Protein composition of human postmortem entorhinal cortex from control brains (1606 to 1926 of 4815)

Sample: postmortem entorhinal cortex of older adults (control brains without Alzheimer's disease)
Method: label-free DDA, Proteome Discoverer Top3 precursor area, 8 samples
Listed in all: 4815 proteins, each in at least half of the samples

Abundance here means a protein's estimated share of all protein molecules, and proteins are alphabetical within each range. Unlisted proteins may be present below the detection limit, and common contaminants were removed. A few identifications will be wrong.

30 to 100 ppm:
ABCE1, ATP-binding cassette sub-family E member 1
ABI1, Abl interactor 1
ACAD8, Isobutyryl-CoA dehydrogenase, mitochondrial
ACAD9, Complex I assembly factor ACAD9, mitochondrial
ACAT1, Acetyl-CoA acetyltransferase, mitochondrial
ACOX3, Peroxisomal acyl-coenzyme A oxidase 3
ACP1, Low molecular weight phosphotyrosine protein phosphatase
ACSL3, Fatty acid CoA ligase Acsl3
ADAM22, Disintegrin and metalloproteinase domain-containing protein 22
ADGRL1, Adhesion G protein-coupled receptor L1
ADGRL3, Adhesion G protein-coupled receptor L3
ADPRS, ADP-ribosylhydrolase ARH3
AGAP1, Arf-GAP with GTPase, ANK repeat and PH domain-containing protein 1
AGFG1, Arf-GAP domain and FG repeat-containing protein 1
AHNAK2, Protein AHNAK2
ANK3, Ankyrin-3
ANKRD34A, Ankyrin repeat domain-containing protein 34A
AP3M2, AP-3 complex subunit mu-2
APBA1, Amyloid-beta A4 precursor protein-binding family A member 1
APOL2, Apolipoprotein L2
ARCN1, Coatomer subunit delta
ARFGEF2, Brefeldin A-inhibited guanine nucleotide-exchange protein 2
ARHGAP21, Rho GTPase-activating protein 21
ARHGAP26, Rho GTPase-activating protein 26
ARHGAP44, Rho GTPase-activating protein 44
ARHGEF11, Rho guanine nucleotide exchange factor 11
ASMTL, Probable bifunctional dTTP/UTP pyrophosphatase/methyltransferase protein
ATG7, Ubiquitin-like modifier-activating enzyme ATG7
ATPAF1, ATP synthase mitochondrial F1 complex assembly factor 1
AVL9, Late secretory pathway protein AVL9 homolog
B4GAT1, Beta-1,4-glucuronyltransferase 1
BCS1L, Mitochondrial chaperone BCS1
BDH2, Dehydrogenase/reductase SDR family member 6
BLVRA, Biliverdin reductase A
BMERB1, bMERB domain-containing protein 1
BPGM, Bisphosphoglycerate mutase
C11orf68, UPF0696 protein C11orf68
C2CD5, C2 domain-containing protein 5
CACNA1E, Voltage-dependent R-type calcium channel subunit alpha-1E
CACNA1S, Voltage-dependent L-type calcium channel subunit alpha-1S
CACNG3, Voltage-dependent calcium channel gamma-3 subunit
CACYBP, Calcyclin-binding protein
CADPS2, Calcium-dependent secretion activator 2
CAPG, Macrophage-capping protein
CAPS, Calcyphosin
CARNS1, Carnosine synthase 1
CCDC127, Coiled-coil domain-containing protein 127
CCDC43, Coiled-coil domain-containing protein 43
CCS, Copper chaperone for superoxide dismutase
CDC42EP4, Cdc42 effector protein 4
CDIPT, CDP-diacylglycerol--inositol 3-phosphatidyltransferase
CELF2, CUGBP Elav-like family member 2
CFL1, Cofilin-1
CHDH, Choline dehydrogenase, mitochondrial
CHID1, Chitinase domain-containing protein 1
CHMP4A, Charged multivesicular body protein 4a
CHMP4B, Charged multivesicular body protein 4b
CKAP4, Cytoskeleton-associated protein 4
CKAP5, Cytoskeleton-associated protein 5
CLIP1, CAP-Gly domain-containing linker protein 1
CLPB, Mitochondrial disaggregase
CMAS, N-acylneuraminate cytidylyltransferase
CMPK1, UMP-CMP kinase
CMTM4, CKLF-like MARVEL transmembrane domain-containing protein 4
CNTFR, Ciliary neurotrophic factor receptor subunit alpha
CNTNAP5, Contactin-associated protein-like 5
COA6, Cytochrome c oxidase assembly factor 6 homolog
COL18A1, Collagen alpha-1(XVIII) chain
COL1A1, Collagen alpha-1(I) chain
COL6A3, Collagen alpha-3(VI) chain
COQ9, Ubiquinone biosynthesis protein COQ9, mitochondrial
COX4I1, Cytochrome c oxidase subunit 4 isoform 1, mitochondrial
CPNE1, Copine-1
CPNE5, Copine-5
CPNE7, Copine-7
CSNK2B, Casein kinase II subunit beta
CYLD, Ubiquitin carboxyl-terminal hydrolase CYLD
DAAM1, Disheveled-associated activator of morphogenesis 1
DBT, Lipoamide acyltransferase component of branched-chain alpha-keto acid dehydrogenase complex, mitochondrial
DCAKD, Dephospho-CoA kinase domain-containing protein
DDX39B, Spliceosome RNA helicase DDX39B
DDX5, Probable ATP-dependent RNA helicase DDX5
DIRAS1, GTP-binding protein Di-Ras1
DMD, Dystrophin
DNAJC5, DnaJ homolog subfamily C member 5
DNPEP, Aspartyl aminopeptidase
DOCK4, Dedicator of cytokinesis protein 4
DPP3, Dipeptidyl peptidase 3
DYNC1LI2, Cytoplasmic dynein 1 light intermediate chain 2
DYNLRB1, Dynein light chain roadblock-type 1
EARS2, Nondiscriminating glutamyl-tRNA synthetase EARS2, mitochondrial
ECHDC1, Ethylmalonyl-CoA decarboxylase
ECI1, Enoyl-CoA delta isomerase 1, mitochondrial
EDIL3, EGF-like repeat and discoidin I-like domain-containing protein 3
EEA1, Early endosome antigen 1
EFR3B, Protein EFR3 homolog B
EIF3I, Eukaryotic translation initiation factor 3 subunit I
EIF3L, Eukaryotic translation initiation factor 3 subunit L
EIF4A1, Eukaryotic initiation factor 4A-I
ELAVL1, ELAV-like protein 1
EMC1, ER membrane protein complex subunit 1
ENAH, Protein enabled homolog
EPM2AIP1, EPM2A-interacting protein 1
EPN2, Epsin-2
ERO1A, ERO1-like protein alpha
ETHE1, Persulfide dioxygenase ETHE1, mitochondrial
EXOC2, Exocyst complex component 2
FAAH, Fatty-acid amide hydrolase 1
FAF2, FAS-associated factor 2
FAHD1, Oxaloacetate tautomerase FAHD1, mitochondrial
FAM120A, Constitutive coactivator of PPAR-gamma-like protein 1
FAM81A, Protein FAM81A
FAM98A, Protein FAM98A
FAM98B, Protein FAM98B
FBXL16, F-box/LRR-repeat protein 16
FOLH1, Glutamate carboxypeptidase 2
FRRS1L, DOMON domain-containing protein FRRS1L
GABARAPL2, Gamma-aminobutyric acid receptor-associated protein-like 2
GABRB2, Gamma-aminobutyric acid receptor subunit beta-2
GCLM, Glutamate--cysteine ligase regulatory subunit
GET3, ATPase GET3
GFRA2, GDNF family receptor alpha-2
GGT7, Glutathione hydrolase 7
GNG12, Guanine nucleotide-binding protein G(I)/G(S)/G(O) subunit gamma-12
GPC1, Glypican-1
GPRC5B, G-protein coupled receptor family C group 5 member B
GRIA1, Glutamate receptor 1
GRIN2B, Glutamate receptor ionotropic, NMDA 2B
GSK3B, Glycogen synthase kinase-3 beta
GUCY1A2, Guanylate cyclase soluble subunit alpha-2
HDAC6, Protein deacetylase HDAC6
HINT3, Adenosine 5'-monophosphoramidase HINT3
HNRNPA0, Heterogeneous nuclear ribonucleoprotein A0
HOOK3, Protein Hook homolog 3
HP1BP3, Heterochromatin protein 1-binding protein 3
HSDL1, Inactive hydroxysteroid dehydrogenase-like protein 1
HYCC2, Hyccin 2
IDH3B, Isocitrate dehydrogenase [NAD] subunit beta, mitochondrial
IGBP1, Immunoglobulin-binding protein 1
IMPDH2, Inosine-5'-monophosphate dehydrogenase 2
IPO5, Importin-5
ITGAV, Integrin alpha-V
KIF3B, Kinesin-like protein KIF3B
KPNA4, Importin subunit alpha-3
KPNA6, Importin subunit alpha-7
LAMA2, Laminin subunit alpha-2
LARS2, Leucine--tRNA ligase, mitochondrial
LGI1, Leucine-rich glioma-inactivated protein 1
LMAN1, Protein ERGIC-53
LNPK, Endoplasmic reticulum junction formation protein lunapark
LRRC57, Leucine-rich repeat-containing protein 57
LYRM4, LYR motif-containing protein 4
MACROH2A1, Core histone macro-H2A.1
MAPK10, Mitogen-activated protein kinase 10
MAPRE3, Microtubule-associated protein RP/EB family member 3
MARK2, Serine/threonine-protein kinase MARK2
MB21D2, Nucleotidyltransferase MB21D2
MBOAT7, Membrane-bound acylglycerophosphatidylinositol O-acyltransferase MBOAT7
MCU, Calcium uniporter protein, mitochondrial
MECP2, Methyl-CpG-binding protein 2
MESD, LRP chaperone MESD
METTL26, Methyltransferase-like 26
MLF2, Myeloid leukemia factor 2
MMS19, MMS19 nucleotide excision repair protein homolog
MMUT, Methylmalonyl-CoA mutase, mitochondrial
MPI, Mannose-6-phosphate isomerase
MTDH, Protein LYRIC
MTFR1L, Mitochondrial fission regulator 1-like
MTMR1, Phosphatidylinositol-3-phosphate phosphatase MTMR1
MTSS2, Protein MTSS 2
MTX3, Metaxin-3
MYH10, Myosin-10
MYL6, Myosin light polypeptide 6
NAE1, NEDD8-activating enzyme E1 regulatory subunit
NANS, N-acetylneuraminate-9-phosphate synthase
NCOA7, Nuclear receptor coactivator 7
NDUFAF3, NADH dehydrogenase [ubiquinone] 1 alpha subcomplex assembly factor 3
NDUFB2, NADH dehydrogenase [ubiquinone] 1 beta subcomplex subunit 2, mitochondrial
NDUFC2, NADH dehydrogenase [ubiquinone] 1 subunit C2
NECAB1, N-terminal EF-hand calcium-binding protein 1
NEDD4L, E3 ubiquitin-protein ligase NEDD4-like
NF1, Neurofibromin
NIPSNAP3B, Protein NipSnap homolog 3B
NIT1, Deaminated glutathione amidase
NPTX2, Neuronal pentraxin-2
NQO2, Ribosyldihydronicotinamide dehydrogenase [quinone]
OLFM1, Noelin
OPLAH, 5-oxoprolinase
P2RX7, P2X purinoceptor 7
PAM, Peptidyl-glycine alpha-amidating monooxygenase
PCDH9, Protocadherin-9
PDCD5, Programmed cell death protein 5
PDPK1, 3-phosphoinositide-dependent protein kinase 1
PFDN2, Prefoldin subunit 2
PFKFB2, 6-phosphofructo-2-kinase/fructose-2,6-bisphosphatase 2
PGBD5, PiggyBac transposable element-derived protein 5
PICK1, PRKCA-binding protein
PIK3R1, Phosphatidylinositol 3-kinase regulatory subunit alpha
PLCL2, Inactive phospholipase C-like protein 2
PLXNB1, Plexin-B1
PNMA8B, Paraneoplastic antigen-like protein 8B
PNP, Purine nucleoside phosphorylase
PNPLA8, Calcium-independent phospholipase A2-gamma
PNPT1, Polyribonucleotide nucleotidyltransferase 1, mitochondrial
POTEF, POTE ankyrin domain family member F
PPA1, Inorganic pyrophosphatase
PPAT, Amidophosphoribosyltransferase
PPFIA4, Liprin-alpha-4
PPIL1, Peptidyl-prolyl cis-trans isomerase-like 1
PPM1F, Protein phosphatase 1F
PPOX, Protoporphyrinogen oxidase
PPP1R2, Protein phosphatase inhibitor 2
PPP2R5E, Serine/threonine-protein phosphatase 2A 56 kDa regulatory subunit epsilon isoform
PPP4R4, Serine/threonine-protein phosphatase 4 regulatory subunit 4
PPP6R2, Serine/threonine-protein phosphatase 6 regulatory subunit 2
PRKAA1, 5'-AMP-activated protein kinase catalytic subunit alpha-1
PRPF19, Pre-mRNA-processing factor 19
PRPF3, U4/U6 small nuclear ribonucleoprotein Prp3
PSD, PH and SEC7 domain-containing protein 1
PSIP1, PC4 and SFRS1-interacting protein
PSMA4, Proteasome subunit alpha type-4
PSMB4, Proteasome subunit beta type-4
PSMD4, 26S proteasome non-ATPase regulatory subunit 4
PTGR1, Prostaglandin reductase 1
PTMA, Prothymosin alpha
PYCR3, Pyrroline-5-carboxylate reductase 3
QKI, KH domain-containing RNA-binding protein QKI
RAB12, Ras-related protein Rab-12
RAB4A, Ras-related protein Rab-4A
RABL6, Rab-like protein 6
RAC3, Ras-related C3 botulinum toxin substrate 3
RAPGEF4, Rap guanine nucleotide exchange factor 4
RBM14, RNA-binding protein 14
RDH11, Retinol dehydrogenase 11
RDH14, Retinol dehydrogenase 14
REEP2, Receptor expression-enhancing protein 2
RHOT2, Mitochondrial Rho GTPase 2
RIMBP2, RIMS-binding protein 2
RLBP1, Retinaldehyde-binding protein 1
RNPEP, Aminopeptidase B
RPL17, Large ribosomal subunit protein uL22
RPL24, Large ribosomal subunit protein eL24
RPL30, Large ribosomal subunit protein eL30
RPL34, Large ribosomal subunit protein eL34
RPN2, Dolichyl-diphosphooligosaccharide--protein glycosyltransferase subunit 2
RPS27, Small ribosomal subunit protein eS27
RPTOR, Regulatory-associated protein of mTOR
RRAGA, Ras-related GTP-binding protein A
RUFY3, Protein RUFY3
RUSF1, RUS family member 1
SAMHD1, Deoxynucleoside triphosphate triphosphohydrolase SAMHD1
SART3, Spliceosome associated factor 3, U4/U6 recycling protein
SCFD1, Sec1 family domain-containing protein 1
SCO1, Protein SCO1 homolog, mitochondrial
SCYL1, N-terminal kinase-like protein
SEC13, Protein SEC13 homolog
SEC24C, Protein transport protein Sec24C
SERPINA3, Alpha-1-antichymotrypsin
SF1, Splicing factor 1
SGSM1, Small G protein signaling modulator 1
SHANK2, SH3 and multiple ankyrin repeat domains protein 2
SIRT5, NAD-dependent protein deacylase sirtuin-5, mitochondrial
SLC25A1, Tricarboxylate transport protein, mitochondrial
SLC32A1, Vesicular inhibitory amino acid transporter
SLC6A1, Sodium- and chloride-dependent GABA transporter 1
SLC7A11, Cystine/glutamate transporter
SLC9A1, Sodium/hydrogen exchanger 1
SNAP29, Synaptosomal-associated protein 29
SNRPD2, Small nuclear ribonucleoprotein Sm D2
SNRPD3, Small nuclear ribonucleoprotein Sm D3
SNX5, Sorting nexin-5
SNX6, Sorting nexin-6
SPART, Spartin
SPTLC1, Serine palmitoyltransferase 1
SRP68, Signal recognition particle subunit SRP68
STAT1, Signal transducer and activator of transcription 1-alpha/beta
STK38L, Serine/threonine-protein kinase 38-like
STMN3, Stathmin-3
STRN, Striatin
STXBP5L, Syntaxin-binding protein 5-like
SURF4, Surfeit locus protein 4
SYNCRIP, Heterogeneous nuclear ribonucleoprotein Q
SYNJ2, Synaptojanin-2
TAOK1, Serine/threonine-protein kinase TAO1
TARDBP, TAR DNA-binding protein 43
TBC1D9B, TBC1 domain family member 9B
TGM2, Protein-glutamine gamma-glutamyltransferase 2
TIMM44, Mitochondrial import inner membrane translocase subunit TIM44
TINAGL1, Tubulointerstitial nephritis antigen-like
TK2, Thymidine kinase 2, mitochondrial
TKFC, Triokinase/FMN cyclase
TMED9, Transmembrane emp24 domain-containing protein 9
TMEM205, Transmembrane protein 205
TMEM30A, Cell cycle control protein 50A
TMEM94, Transmembrane protein 94
TPR, Nucleoprotein TPR
TRIO, Triple functional domain protein
TSC2, Tuberin
TSG101, Tumor susceptibility gene 101 protein
TSTD1, Thiosulfate:glutathione sulfurtransferase
TTC1, Tetratricopeptide repeat protein 1
TTC9C, Tetratricopeptide repeat protein 9C
TXNDC5, Thioredoxin domain-containing protein 5
TXNRD2, Thioredoxin reductase 2, mitochondrial
UBE2D2, Ubiquitin-conjugating enzyme E2 D2
UBE2M, NEDD8-conjugating enzyme Ubc12
UBE4A, Ubiquitin conjugation factor E4 A
UBL4A, Ubiquitin-like protein 4A
UBXN4, UBX domain-containing protein 4
UPF1, Regulator of nonsense transcripts 1
VBP1, Prefoldin subunit 3
VPS13A, Intermembrane lipid transfer protein VPS13A
VSNL1, Visinin-like protein 1
WASF3, Actin-binding protein WASF3
WASHC5, WASH complex subunit 5
WDR44, WD repeat-containing protein 44
WIPI2, WD repeat domain phosphoinositide-interacting protein 2
XPNPEP1, Xaa-Pro aminopeptidase 1
XPOT, Exportin-T
ZFYVE21, Zinc finger FYVE domain-containing protein 21
ZZEF1, Zinc finger ZZ-type and EF-hand domain-containing protein 1